**Porphobilinogen deaminase, chloroplastic (VIT_00s0759g00010), Vitis vinifera**

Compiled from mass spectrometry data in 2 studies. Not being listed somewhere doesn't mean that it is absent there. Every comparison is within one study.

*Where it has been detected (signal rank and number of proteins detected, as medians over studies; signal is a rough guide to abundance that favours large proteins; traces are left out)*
young leaf (Vitis vinifera with Grapevine red blotch virus) [rank 260 of 2400 (1 study)]
young leaf [rank 260 of 2400 (1 study)]
leaf [rank 340 of 2900 (1 study)]
leaf (Vitis vinifera with Grapevine red blotch virus) [rank 370 of 3000 (1 study)]
berry mesocarp [rank 840 of 1400 (1 study)]

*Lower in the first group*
veraison vs pre-veraison [berry mesocarp of Niagara Rosada grapevine]: quantified only in Pre-veraison (n=3)
post-veraison vs pre-veraison [berry mesocarp of Niagara Rosada grapevine]: quantified only in Pre-veraison (n=3)